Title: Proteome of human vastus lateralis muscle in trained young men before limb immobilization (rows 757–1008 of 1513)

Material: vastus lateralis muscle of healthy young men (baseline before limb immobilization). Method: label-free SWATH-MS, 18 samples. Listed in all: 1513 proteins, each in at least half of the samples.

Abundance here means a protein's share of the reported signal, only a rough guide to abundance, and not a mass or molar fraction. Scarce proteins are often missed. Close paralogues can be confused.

- CDH13  23 ppm
- TFAM  23 ppm
- SNTB1  23 ppm
- IARS1  23 ppm
- RPS6KA3  23 ppm
- CAB39  23 ppm
- ALAD  23 ppm
- TOLLIP  23 ppm
- KNG1  23 ppm
- COL1A2  22 ppm
- EIF3A  22 ppm
- CDC37  22 ppm
- HBG1  22 ppm
- S100A13  22 ppm
- GSTT1  22 ppm
- NDUFS7  22 ppm
- SMTNL2  22 ppm
- FAM162A  22 ppm
- DNAJA4  21 ppm
- PSMC5  21 ppm
- AARS1  21 ppm
- AKR1C1  21 ppm
- DHRS7B  21 ppm
- SGCG  21 ppm
- COL15A1  21 ppm
- RHOA  21 ppm
- PRPS1  21 ppm
- RANBP1  21 ppm
- IGHM  21 ppm
- ACP1  21 ppm
- DAG1  21 ppm
- RPL10A  21 ppm
- ANK2  21 ppm
- KGD4  21 ppm
- PSMB6  21 ppm
- SERPINF1  21 ppm
- ARHGDIA  20 ppm
- DTNA  20 ppm
- NDUFB7  20 ppm
- SYNCRIP  20 ppm
- DHRS7  20 ppm
- TRIM54  20 ppm
- COPS4  20 ppm
- BPGM  20 ppm
- TRIP10  20 ppm
- IMPA1  20 ppm
- MAPRE3  20 ppm
- USP47  20 ppm
- ALDH6A1  20 ppm
- SCCPDH  20 ppm
- CD59  20 ppm
- USO1  20 ppm
- USP9X  20 ppm
- PPP1R7  20 ppm
- MAPK12  20 ppm
- MMUT  20 ppm
- TIMM44  20 ppm
- COQ6  20 ppm
- NAP1L4  20 ppm
- RPL23A  19 ppm
- PLS3  19 ppm
- HNRNPA1L2  19 ppm
- HDHD5  19 ppm
- COQ3  19 ppm
- MTX2  19 ppm
- NIT2  19 ppm
- KPNA3  19 ppm
- CAMK2B  19 ppm
- RPL26L1  19 ppm
- CEFIP  19 ppm
- PRKCSH  19 ppm
- LIMS1  19 ppm
- GLUD2  19 ppm
- CZIB  19 ppm
- APOA4  18 ppm
- PSMD4  18 ppm
- FMOD  18 ppm
- UQCR10  18 ppm
- COQ10A  18 ppm
- UBE2D2  18 ppm
- SHMT1  18 ppm
- RAB2A  18 ppm
- NDUFA3  18 ppm
- FSCN1  18 ppm
- C4orf54  18 ppm
- RPS21  18 ppm
- TUBB2B  18 ppm
- JPH1  18 ppm
- SBDS  18 ppm
- PSMD11  18 ppm
- SARS1  18 ppm
- SLC25A6  18 ppm
- HDDC2  18 ppm
- SQSTM1  18 ppm
- TACC2  18 ppm
- AKAP1  18 ppm
- RPS18  18 ppm
- PPP3CA  18 ppm
- PDAP1  18 ppm
- HINT2  18 ppm
- RPS3A  18 ppm
- UCHL3  17 ppm
- ME2  17 ppm
- SGCB  17 ppm
- DHRS7C  17 ppm
- RPS12  17 ppm
- ITIH2  17 ppm
- PARP1  17 ppm
- RPL17  17 ppm
- C11orf54  17 ppm
- UGGT1  17 ppm
- LMOD2  17 ppm
- PLGRKT  17 ppm
- GSTM1  17 ppm
- MVP  17 ppm
- QARS1  17 ppm
- NME1  17 ppm
- CUL3  17 ppm
- USP7  17 ppm
- NUMA1  17 ppm
- SEPTIN2  17 ppm
- RPL5  17 ppm
- RPS8  17 ppm
- MRPL12  16 ppm
- RPS16  16 ppm
- ANXA1  16 ppm
- GNAS  16 ppm
- IMPDH2  16 ppm
- VWF  16 ppm
- XRCC6  16 ppm
- PCBD2  16 ppm
- APOH  16 ppm
- GART  16 ppm
- PSMB5  16 ppm
- UBE2L3  16 ppm
- FN3K  16 ppm
- MMAA  16 ppm
- S100A8  16 ppm
- PLG  16 ppm
- RPL6  16 ppm
- ASPH  16 ppm
- TXLNB  16 ppm
- LMO7  16 ppm
- NOL3  15 ppm
- PSMB2  15 ppm
- PROB1  15 ppm
- BLVRA  15 ppm
- DARS1  15 ppm
- TXNRD1  15 ppm
- PSMC1  15 ppm
- SDHC  15 ppm
- APOO  15 ppm
- AOC3  15 ppm
- SRPRB  15 ppm
- PSMA8  15 ppm
- PALLD  15 ppm
- DST  15 ppm
- TST  15 ppm
- VPS35  15 ppm
- CPNE3  15 ppm
- RPS14  15 ppm
- COPS5  15 ppm
- SGCA  15 ppm
- EIF1  15 ppm
- TXNL1  15 ppm
- ITIH1  15 ppm
- COL1A1  15 ppm
- STAC3  15 ppm
- PRKAA2  15 ppm
- IDH3G  15 ppm
- RTN4IP1  15 ppm
- COL12A1  15 ppm
- TTR  15 ppm
- CSE1L  14 ppm
- ILF3  14 ppm
- ACSF2  14 ppm
- UBAC1  14 ppm
- FLOT1  14 ppm
- COL4A1  14 ppm
- ANXA4  14 ppm
- PGD  14 ppm
- BCL2L13  14 ppm
- UBE2M  14 ppm
- LASP1  14 ppm
- SH3GLB1  14 ppm
- RAP1A  14 ppm
- ILK  14 ppm
- MYL6  14 ppm
- PSMD3  14 ppm
- RPS4X  14 ppm
- DDT  14 ppm
- PERM1  14 ppm
- UBE2V2  14 ppm
- RMDN1  14 ppm
- OXSR1  14 ppm
- ACSL3  14 ppm
- SERPING1  14 ppm
- ITGA7  14 ppm
- HDGF  14 ppm
- CAST  14 ppm
- SLC27A1  14 ppm
- NSF  14 ppm
- MAPK1  14 ppm
- HOMER1  13 ppm
- XPNPEP1  13 ppm
- RAB14  13 ppm
- NAPRT  13 ppm
- LRRC39  13 ppm
- PCCA  13 ppm
- COL4A2  13 ppm
- MCU  13 ppm
- RPL22  13 ppm
- MICU2  13 ppm
- ST13P5  13 ppm
- TMED10  13 ppm
- MYORG  13 ppm
- MT-ND5  13 ppm
- TACO1  13 ppm
- PCYT2  13 ppm
- RPL4  13 ppm
- TMT1A  13 ppm
- GARS1  13 ppm
- RPL15  13 ppm
- CAMK2A  13 ppm
- ARL8B  13 ppm
- PDXK  13 ppm
- VTN  13 ppm
- ATAD1  12 ppm
- ISOC1  12 ppm
- MAPRE2  12 ppm
- FITM1  12 ppm
- UBE2O  12 ppm
- TXNDC17  12 ppm
- RALA  12 ppm
- DDX6  12 ppm
- MATR3  12 ppm
- COMP  12 ppm
- RPS19  12 ppm
- SPR  12 ppm
- APOD  12 ppm
- MACROH2A1  12 ppm
- GNPDA1  12 ppm
- PRKACG  12 ppm
- RPL18  12 ppm
- MRPS10  12 ppm
- MME  12 ppm
- FIS1  12 ppm
- MAP2K1  12 ppm
- CHMP4B  12 ppm
- STRAP  12 ppm
- PKIA  12 ppm
- MYL12A  12 ppm